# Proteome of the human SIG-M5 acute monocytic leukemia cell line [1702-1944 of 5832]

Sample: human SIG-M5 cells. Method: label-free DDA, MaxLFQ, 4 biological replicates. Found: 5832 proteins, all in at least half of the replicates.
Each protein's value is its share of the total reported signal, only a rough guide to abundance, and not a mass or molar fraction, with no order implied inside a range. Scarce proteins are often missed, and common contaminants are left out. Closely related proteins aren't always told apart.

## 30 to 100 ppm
Alanyl-tRNA editing protein Aarsd1 (AARSD1) [Q9BTE6]; Golgi resident protein GCP60 (ACBD3) [Q9H3P7]; Adenosine deaminase (ADA) [P00813]; Acylglycerol kinase, mitochondrial (AGK) [Q53H12]; Delta-1-pyrroline-5-carboxylate dehydrogenase, mitochondrial (ALDH4A1) [P30038]; Ankyrin repeat and KH domain-containing protein 1 (ANKHD1) [Q8IWZ3]; Amyloid-beta precursor protein (APP) [P05067]; ADP-ribosylation factor 4 (ARF4) [P18085]; Rho GTPase-activating protein 17 (ARHGAP17) [Q68EM7]; AT-rich interactive domain-containing protein 2 (ARID2) [Q68CP9]; Acid ceramidase (ASAH1) [Q13510]; Outer mitochondrial transmembrane helix translocase (ATAD1) [Q8NBU5]; V-type proton ATPase subunit H (ATP6V1H) [Q9UI12]; BAG family molecular chaperone regulator 2 (BAG2) [O95816]; Dual E2 ubiquitin-conjugating enzyme/E3 ubiquitin-protein ligase BIRC6 (BIRC6) [Q9NR09]; Biliverdin reductase A (BLVRA) [P53004]; BRO1 domain-containing protein BROX (BROX) [Q5VW32]; Carbonic anhydrase 2 (CA2) [P00918].
Calumenin (CALU) [O43852]; Chromobox protein homolog 1 (CBX1) [P83916]; Coiled-coil domain-containing protein 22 (CCDC22) [O60826]; Cyclin-T1 (CCNT1) [O60563]; CD70 antigen (CD70) [P32970]; Chromodomain-helicase-DNA-binding protein 1 (CHD1) [O14646]; Protein CIP2A (CIP2A) [Q8TCG1]; Chloride intracellular channel protein 4 (CLIC4) [Q9Y696]; Mitochondrial disaggregase (CLPB) [Q9H078]; Coatomer subunit gamma-2 (COPG2) [Q9UBF2]; COP9 signalosome complex subunit 5 (COPS5) [Q92905]; COP9 signalosome complex subunit 7b (COPS7B) [Q9H9Q2]; Atypical kinase COQ8A, mitochondrial (COQ8A) [Q8NI60]; Cytochrome c oxidase subunit 7C, mitochondrial (COX7C) [P15954]; Carnitine O-palmitoyltransferase 2, mitochondrial (CPT2) [P23786]; Protein CREG1 (CREG1) [O75629]; Casein kinase II subunit alpha' (CSNK2A2) [P19784]; RNA polymerase-associated protein CTR9 homolog (CTR9) [Q6PD62].
Cathepsin B (CTSB) [P07858]; Cathepsin Z (CTSZ) [Q9UBR2]; Cullin-2 (CUL2) [Q13617]; Protein CutA (CUTA) [O60888]; CXXC motif containing zinc binding protein (CZIB) [Q9NWV4]; Death-associated protein 1 (DAP) [P51397]; DDB1- and CUL4-associated factor 13 (DCAF13) [Q9NV06]; Density-regulated protein (DENR) [O43583]; DNA fragmentation factor subunit alpha (DFFA) [O00273]; Pre-mRNA-splicing factor ATP-dependent RNA helicase DHX16 (DHX16) [O60231]; Protein diaphanous homolog 2 (DIAPH2) [O60879]; Death-inducer obliterator 1 (DIDO1) [Q9BTC0]; DnaJ homolog subfamily A member 3, mitochondrial (DNAJA3) [Q96EY1]; DnaJ homolog subfamily C member 13 (DNAJC13) [O75165]; DnaJ homolog subfamily C member 9 (DNAJC9) [Q8WXX5]; 5-hydroxymethyl-dUMP N-hydrolase (DNPH1) [O43598]; Dedicator of cytokinesis protein 11 (DOCK11) [Q5JSL3]; Dipeptidyl peptidase 2 (DPP7) [Q9UHL4].
Dihydropyrimidinase-related protein 3 (DPYSL3) [Q14195]; Dynein light chain 1, cytoplasmic (DYNLL1) [P63167]; 3-beta-hydroxysteroid-Delta(8),Delta(7)-isomerase (EBP) [Q15125]; Ethylmalonyl-CoA decarboxylase (ECHDC1) [Q9NTX5]; Translation initiation factor eIF2B subunit beta (EIF2B2) [P49770]; Translation initiation factor eIF2B subunit gamma (EIF2B3) [Q9NR50]; Neutrophil elastase (ELANE) [P08246]; Erlin-1 (ERLIN1) [O75477]; ESF1 homolog (ESF1) [Q9H501]; Exosome complex component RRP41 (EXOSC4) [Q9NPD3]; Protein FAM114A2 (FAM114A2) [Q9NRY5]; Peptidyl-prolyl cis-trans isomerase FKBP2 (FKBP2) [P26885]; Cyclin-G-associated kinase (GAK) [O14976]; Lysosomal acid glucosylceramidase (GBA1) [P04062]; Gem-associated protein 4 (GEMIN4) [P57678]; DNA replication complex GINS protein PSF3 (GINS3) [Q9BRX5]; Beta-galactosidase (GLB1) [P16278]; Glutaredoxin-related protein 5, mitochondrial (GLRX5) [Q86SX6].
Glucocorticoid modulatory element-binding protein 2 (GMEB2) [Q9UKD1]; Nucleolar GTP-binding protein 2 (GNL2) [Q13823]; Glucosamine-6-phosphate deaminase 1 (GNPDA1) [P46926]; General transcription factor 3C polypeptide 1 (GTF3C1) [Q12789]; Glutamyl-tRNA(Gln) amidotransferase subunit C, mitochondrial (H0YIV9); Histone H2A type 1 (H2AC11/H2AC14/H2AC12/…) [P0C0S8]; HBS1-like protein (HBS1L) [Q9Y450]; Holocytochrome c-type synthase (HCCS) [P53701]; Histone deacetylase 2 (HDAC2) [Q92769]; Beta-hexosaminidase subunit beta (HEXB) [P07686]; Hippocalcin-like protein 1 (HPCAL1) [P37235]; Very-long-chain 3-oxoacyl-CoA reductase (HSD17B12) [Q53GQ0]; Hydroxysteroid dehydrogenase-like protein 2 (HSDL2) [Q6YN16]; Heat shock 70 kDa protein 4L (HSPA4L) [O95757]; Huntingtin-interacting protein K (HYPK) [Q9NX55]; Integrator complex subunit 3 (INTS3) [Q68E01]; Importin-11 (IPO11) [Q9UI26]; Interferon regulatory factor 2-binding protein 1 (IRF2BP1) [Q8IU81].
Integrin alpha-4 (ITGA4) [P13612]; BTB/POZ domain-containing protein KCTD12 (KCTD12) [Q96CX2]; Kinesin-like protein KIF15 (KIF15) [Q9NS87]; Kinesin-like protein KIF2C (KIF2C) [Q99661]; Chromosome-associated kinesin KIF4A (KIF4A) [O95239]; Ragulator complex protein LAMTOR5 (LAMTOR5) [O43504]; La-related protein 4B (LARP4B) [Q92615]; DNA ligase 3 (LIG3) [P49916]; LIM and senescent cell antigen-like-containing domain protein 1 (LIMS1) [P48059]; Leucyl-cystinyl aminopeptidase (LNPEP) [Q9UIQ6]; U6 snRNA-associated Sm-like protein LSm4 (LSM4) [Q9Y4Z0]; U6 snRNA-associated Sm-like protein LSm6 (LSM6) [P62312]; Mitotic spindle assembly checkpoint protein MAD2A (MAD2L1) [Q13257]; MAP kinase-activated protein kinase 3 (MAPKAPK3) [Q16644]; MARCKS-related protein (MARCKSL1) [P49006]; Mast cell-expressed membrane protein 1 (MCEMP1) [Q8IX19]; Malignant T-cell-amplified sequence 1 (MCTS1) [Q9ULC4]; MORC family CW-type zinc finger protein 3 (MORC3) [Q14149].
Large ribosomal subunit protein bL19m (MRPL19) [P49406]; Large ribosomal subunit protein mL39 (MRPL39) [Q9NYK5]; Large ribosomal subunit protein mL66 (MRPS18A) [Q9NVS2]; Small ribosomal subunit protein uS2m (MRPS2) [Q9Y399]; Small ribosomal subunit protein mS23 (MRPS23) [Q9Y3D9]; Small ribosomal subunit protein mS31 (MRPS31) [Q92665]; Small ribosomal subunit protein uS7m (MRPS7) [Q9Y2R9]; Myosin-10 (MYH10) [P35580]; Unconventional myosin-XVIIIa (MYO18A) [Q92614]; BOS complex subunit NCLN (NCLN) [Q969V3]; Nuclear receptor coactivator 5 (NCOA5) [Q9HCD5]; Nuclear distribution protein nudE homolog 1 (NDE1) [Q9NXR1]; NADH dehydrogenase [ubiquinone] 1 alpha subcomplex assembly factor 2 (NDUFAF2) [Q8N183]; NADH dehydrogenase [ubiquinone] 1 alpha subcomplex assembly factor 4 (NDUFAF4) [Q9P032]; NADH dehydrogenase [ubiquinone] 1 beta subcomplex subunit 11, mitochondrial (NDUFB11) [Q9NX14]; NADH dehydrogenase [ubiquinone] 1 beta subcomplex subunit 9 (NDUFB9) [Q9Y6M9]; NEDD8 ubiquitin like modifier (NEDD8) [F8VSA6]; Ribosome quality control complex subunit NEMF (NEMF) [O60524].
H/ACA ribonucleoprotein complex subunit 2 (NHP2) [Q9NX24]; Protein Niban 1 (NIBAN1) [Q9BZQ8]; Nipped-B-like protein (NIPBL) [Q6KC79]; Nucleolar protein 11 (NOL11) [Q9H8H0]; Nucleoporin NUP188 (NUP188) [Q5SRE5]; Nucleoporin Nup43 (NUP43) [Q8NFH3]; Nuclear pore complex protein Nup88 (NUP88) [Q99567]; Nuclear RNA export factor 1 (NXF1) [Q9UBU9]; Opioid growth factor receptor (OGFR) [Q9NZT2]; Oxysterol-binding protein-related protein 8 (OSBPL8) [Q9BZF1]; Mitochondrial inner membrane protein OXA1L (OXA1L) [Q15070]; RNA polymerase II-associated factor 1 homolog (PAF1) [Q8N7H5]; Platelet-activating factor acetylhydrolase IB subunit alpha2 (PAFAH1B2) [P68402]; Poly(A)-specific ribonuclease PARN (PARN) [O95453]; Gamma-parvin (PARVG) [Q9HBI0]; Protein polybromo-1 (PBRM1) [Q86U86]; Ethanolamine-phosphate cytidylyltransferase (PCYT2) [Q99447]; Programmed cell death protein 10 (PDCD10) [Q9BUL8].
Peroxisomal biogenesis factor 19 (PEX19/DCAF8) [P40855]; Membrane-associated progesterone receptor component 1 (PGRMC1) [O00264]; PHD finger protein 6 (PHF6) [Q8IWS0]; Peptidyl-prolyl cis-trans isomerase NIMA-interacting 1 (PIN1) [Q13526]; Presequence protease, mitochondrial (PITRM1) [Q5JRX3]; Cytosolic phospholipase A2 (PLA2G4A) [P47712]; 1-phosphatidylinositol 4,5-bisphosphate phosphodiesterase gamma-2 (PLCG2) [P16885]; Protein PML (PML) [P29590]; Phosphomevalonate kinase (PMVK) [Q15126]; Polymerase delta-interacting protein 2 (POLDIP2) [Q9Y2S7]; DNA-directed RNA polymerases I, II, and III subunit RPABC3 (POLR2H) [P52434]; NADPH--cytochrome P450 reductase (POR) [P16435]; Amidophosphoribosyltransferase (PPAT) [Q06203]; Peptidyl-prolyl cis-trans isomerase G (PPIG) [Q13427]; Inositol hexakisphosphate and diphosphoinositol-pentakisphosphate kinase 2 (PPIP5K2) [O43314]; Serine/threonine-protein phosphatase PP1-beta catalytic subunit (PPP1CB) [P62140]; Phosphatidylinositol 3,4,5-trisphosphate-dependent Rac exchanger 1 protein (PREX1) [Q8TCU6]; Serine/threonine-protein phosphatase 2A activator (PTPA) [Q15257].
Putative peptidyl-tRNA hydrolase PTRHD1 (PTRHD1) [Q6GMV3]; Pseudouridylate synthase 7 homolog (PUS7) [Q96PZ0]; KH domain-containing RNA-binding protein QKI (QKI) [Q96PU8]; Ras-related protein Rab-21 (RAB21) [Q9UL25]; Ras-related protein Rab-35 (RAB35) [Q15286]; Pre-mRNA-splicing factor RBM22 (RBM22) [Q9NW64]; ATP-dependent DNA helicase Q5 (RECQL5) [O94762]; Replication factor C subunit 1 (RFC1) [P35251]; E3 ubiquitin-protein ligase RNF114 (RNF114) [Q9Y508]; mRNA cap guanine-N(7) methyltransferase (RNMT) [O43148]; RNA-binding protein with serine-rich domain 1 (RNPS1) [Q15287]; Rho-associated protein kinase 2 (ROCK2) [O75116]; Replication protein A 14 kDa subunit (RPA3) [P35244]; Ribulose-phosphate 3-epimerase (RPE) [Q96AT9]; Ribosome production factor 2 homolog (RPF2) [Q9H7B2]; Ribosomal protein S6 kinase alpha-3 (RPS6KA3) [P51812]; Ribonucleoside-diphosphate reductase subunit M2 (RRM2) [P31350]; Replication termination factor 2 (RTF2) [Q9BY42].
Protein strawberry notch homolog 1 (SBNO1) [A3KN83]; SR-related and CTD-associated factor 8 (SCAF8) [Q9UPN6]; Translocation protein SEC62 (SEC62) [Q99442]; SH3 domain-binding protein 1 (SH3BP1) [Q9Y3L3]; Superkiller complex protein 3 (SKIC3) [Q6PGP7]; Monocarboxylate transporter 1 (SLC16A1) [P53985]; Neutral amino acid transporter A (SLC1A4) [P43007]; Mitochondrial 2-oxoglutarate/malate carrier protein (SLC25A11) [Q02978]; Kanadaptin (SLC4A1AP) [Q9BWU0]; SWI/SNF-related matrix-associated actin-dependent regulator of chromatin subfamily E member 1 (SMARCE1) [Q969G3]; Synaptosomal-associated protein 23 (SNAP23) [O00161]; Sorting nexin-6 (SNX6) [Q9UNH7]; C-Jun-amino-terminal kinase-interacting protein 4 (SPAG9) [O60271]; Mitochondrial inner membrane m-AAA protease component paraplegin (SPG7) [Q9UQ90]; Serine palmitoyltransferase 1 (SPTLC1) [O15269]; SRSF protein kinase 1 (SRPK1) [Q96SB4]; Stromal interaction molecule 1 (STIM1) [Q13586]; E3 ubiquitin-protein ligase CHIP (STUB1) [Q9UNE7].
Small ubiquitin-related modifier 3 (SUMO3) [P55854]; Switch-associated protein 70 (SWAP70) [Q9UH65]; Protein TASOR (TASOR) [Q9UK61]; Tubulin-specific chaperone D (TBCD) [Q9BTW9]; Protein TFG (TFG) [Q92734]; THO complex subunit 1 (THOC1) [Q96FV9]; Thymocyte nuclear protein 1 (THYN1) [Q9P016]; Mitochondrial import inner membrane translocase subunit TIM50 (TIMM50) [Q3ZCQ8]; Calcium load-activated calcium channel (TMCO1) [Q9UM00]; Voltage-gated monoatomic cation channel TMEM109 (TMEM109) [Q9BVC6]; Transmembrane protein 214 (TMEM214) [Q6NUQ4]; Protein disulfide-isomerase TMX3 (TMX3) [Q96JJ7]; Tumor necrosis factor alpha-induced protein 8 (TNFAIP8) [O95379]; E3 ubiquitin-protein ligase TRIM4 (TRIM4) [Q9C037]; Telomerase RNA component interacting RNase (TRIR) [Q9BQ61]; tRNA (guanine(27)-N(2))-dimethyltransferase (TRMT1L) [Q7Z2T5]; tRNA (adenine(58)-N(1))-methyltransferase non-catalytic subunit TRM6 (TRMT6) [Q9UJA5]; Transformation/transcription domain-associated protein (TRRAP) [Q9Y4A5].
Translocator protein (TSPO) [P30536]; Gamma-tubulin complex component 3 (TUBGCP3) [Q96CW5]; Thioredoxin domain-containing protein 12 (TXNDC12) [O95881]; Ubiquitin-like modifier-activating enzyme 5 (UBA5) [Q9GZZ9]; Ubiquitin-conjugating enzyme E2 C (UBE2C) [O00762]; Ubiquitin-fold modifier 1 (UFM1) [P61960]; Ubiquitin carboxyl-terminal hydrolase 24 (USP24) [Q9UPU5]; U3 small nucleolar RNA-associated protein 4 homolog (UTP4) [Q969X6]; Proto-oncogene vav (VAV1) [P15498]; Vacuolar protein-sorting-associated protein 25 (VPS25) [Q9BRG1]; Vacuolar protein sorting-associated protein 26A (VPS26A) [O75436]; Vacuolar protein sorting-associated protein 52 homolog (VPS52) [Q8N1B4]; Wings apart-like protein homolog (WAPL) [Q7Z5K2]; WASH complex subunit 2A (WASHC2A) [Q641Q2]; WD repeat and HMG-box DNA-binding protein 1 (WDHD1) [O75717]; pre-mRNA 3' end processing protein WDR33 (WDR33) [Q9C0J8]; WD repeat-containing protein 75 (WDR75) [Q8IWA0]; Methylosome protein WDR77 (WDR77) [Q9BQA1].
Serine/threonine-protein kinase WNK1 (WNK1) [Q9H4A3]; Tyrosine--tRNA ligase, mitochondrial (YARS2) [Q9Y2Z4]; ATP-dependent zinc metalloprotease YME1L1 (YME1L1) [Q96TA2]; Zinc finger CCCH domain-containing protein 11A (ZC3H11A) [O75152]; Zinc finger CCCH domain-containing protein 14 (ZC3H14) [Q6PJT7]; Zinc finger CCCH domain-containing protein 4 (ZC3H4) [Q9UPT8]; Zinc finger E-box-binding homeobox 2 (ZEB2) [O60315]; Zinc finger MYM-type protein 3 (ZMYM3) [Q14202]; Centromere/kinetochore protein zw10 homolog (ZW10) [O43264].